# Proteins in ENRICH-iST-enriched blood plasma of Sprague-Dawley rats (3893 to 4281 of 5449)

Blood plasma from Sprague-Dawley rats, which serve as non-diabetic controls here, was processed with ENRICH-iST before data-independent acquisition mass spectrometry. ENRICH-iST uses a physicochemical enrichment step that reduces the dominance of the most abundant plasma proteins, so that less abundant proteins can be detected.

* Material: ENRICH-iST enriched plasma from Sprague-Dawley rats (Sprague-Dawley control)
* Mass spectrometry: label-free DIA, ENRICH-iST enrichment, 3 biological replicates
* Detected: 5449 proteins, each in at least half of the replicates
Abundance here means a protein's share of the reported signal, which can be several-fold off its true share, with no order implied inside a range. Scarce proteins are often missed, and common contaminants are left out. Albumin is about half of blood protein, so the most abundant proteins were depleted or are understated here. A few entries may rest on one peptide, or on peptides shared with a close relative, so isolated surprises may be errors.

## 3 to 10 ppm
AABR07034438.1; Abca3; Abcd1; Acsl4; Acy3; Adamts13; Adamts15; Adamtsl5; Aebp1; Agap2; Akt1s1; Akt2; Alad; Aldoc; Andpro; Angel2; Angptl1; Angptl2; Ankfy1; Anks1a; Anxa4; Anxa6; Ap2s1; Apoo; Arfgef1; Arhgap23.
Arhgef40; Arrdc1; Asns; Atf6; B3gnt8; Baat; Babam2; Basp1; Bbc3; Bcam; Bcas3; Bckdha; Bdh1; Bet1l; Bnip2; Boc; Bpifa6; C2cd5; Ca1; Capg; Carnmt1; Cav2; Ccdc115; Ccdc88b; Ccdc91; Ccl6.
Ccz1; Cd69; Cdc27; Ceacam4; Ces1d; Cetn1; Cflar; Chl1; Chm; Chpf2; Ciao2a; Ckap2; Clca1; Clcc1; Clpb; Cmip; Cmtm4; Cnih4; Coch; Colgalt1; Coq3; Cpeb2; Crip2; Crot; Csad; Csf1.
Csn1s1; Ctdspl; Cybrd1; Cyth2; Ddx39b; Derl1; Dhrs1; Dnah17; Dnajc8; Dnph1; Dock2; Dph6; Dpp6; Dpy19l1; Dpy19l4; Dst; Dut; Ebag9; Eeig2; Efna1; Eif1ad; Eif2b4; Eif2b5; Eif2s3; Eif4enif1; Enpp3.
ENSRNOG00000064132; ENSRNOG00000065459; ENSRNOG00000066072; ENSRNOG00000068816; ENSRNOG00000070455; ENSRNOG00000070672; Erlec1; Ewsr1; Exoc2; Exog; Fam114a1; Fam174a; Fam91a1; Fam98c; Far1; Farp2; Fbxl20; Fbxo6; Fdx1; Fes; Fez2; Fgd3; Fgfr1; Flvcr1; Fndc3a; Fnta.
Ftl1; Galnt3; Galt; Gamt; Gbe1; Gbf1; Gfod1; Ggt1; Gid8; Gip; Glcci1; Glul; Gnl1; Gnpnat1; Gorab; Gps1; Gpt; Hacd3; Hagh; Haus4; Heatr5b; Hebp1; Helz; Herc1; Hip1; Hmgcl.
Hnrnpa1; Hnrnpd; Hps4; Hs2st1; Hs3st3b1; Hsd17b7; Iba57; Icam1; Ids; Ifrd1; Irgm; Irgq; Itga11; Kiaa2013; Kif15; Kifap3; Kremen1; Lactb2; Lag3; Large1; Ldb3; Lep; Lgals7; Limd2; Limk1; Llgl2.
LOC100361324; LOC681355; Lrpap1; Lrsam1; Lta4h; Lyrm9; Lzic; Matn3; Mcts1; Mcur1; Mdm1; Meak7; Mfn1; Mgst3; Mien1; Mmp17; Mms19; Mpc2; Mrpl18; Mrps26; Mt-nd2; Mtmr9; Myg1; Myl10; N4bp2; Naa16.
Naa30; Naip6; Naprt; Ndc1; Ndrg3; Ndst1; Ndufa6; Nedd1; Nedd4l; Nfs1; Nrbf2; Nrdc; Ntpcr; Nubp1; Oat; Oga; Os9; Pan3; Pank2; Papss2; Parp9; Pars2; Pdcd2; Pdcl3; Pde12; Pdpr.
Pebp1; Pex19; Pex6; Pfas; Pgm2l1; Phactr2; Pick1; Pigg; Pigr; Pip4k2c; Pip5k1b; Pithd1; Pitpnb; Plaat3; Pld4; Pnliprp1; Pomc; Ppp1r13l; Ppp1r2; Ppp1r3f; Prg2; Prkch; Prodh; Psd3; Psmd10; Ptgr1.
Ptpn18; UPF0449 protein C19orf25 homolog (Q6AY72); Qpctl; Qsox2; Rab15; Rab24; Rab33a; Rae1; Ranbp3; Rb1; Rbm8a; Rdh14; RGD1309350; RGD1310429; Rhot2; Ric8a; Rida; Rilpl2; Rint1; Ripk1; Ripk2; Rnf126; Rnf14; Rnf213; Robo1; Rpa2.
Rpl23; Rpl27; Rpl29; Rpl30; Rpl31; Rpl35; Rpl35a; Rpl4-ps1; Rps23; Rps27; Rptor; Rrm2b; Rtn4ip1; S1pr2; Samd4b; Saxo1; Scara5; Scarf1; Scoc; Sec14l5; Sec24d; Selenbp1; Sema3a; Sema4a; Sema5a; Serpina7.
Serpinb1a; Sirpa; Sla; Slc24a3; Slc25a35; Slc30a9; Slc35a1; Slc35a3; Slc35c1; Slc39a9; Slc43a1; Slc4a7; Slc66a3; Slit3; Smim15; Snx13; Snx25; Snx32; Spata2; Sppl2b; Spryd3; Sptlc1; Sqstm1; Srp72; Srsf1; Srsf2.
Ssr3; Ssx2ip; St3gal4; Stard13; Syne1; Syvn1; Tbc1d5; Tbc1d8b; Tgm2; Thbs2; Thpo; Tia1; Tinagl1; Tirap; Tmcc1; Tmem127; Tmem167b; Tmem185a; Tmod4; Treml2; Trim34; Trip6; Tsc1; Ttc13; Txndc11; Txnrd1.
Ube2h; Ugt2b7; Unk; Urad; Usp16; Vps33a; Vps35l; Vps41; Wars2; Washc3; Wdr26; Wdr45; Wdr45b; Wdr77; Wwox; Yap1; Yrdc; Zc2hc1a; Zc3h15; Zfp598; Zfyve1; Zfyve19; ZNF418; Zng1; Znrf1.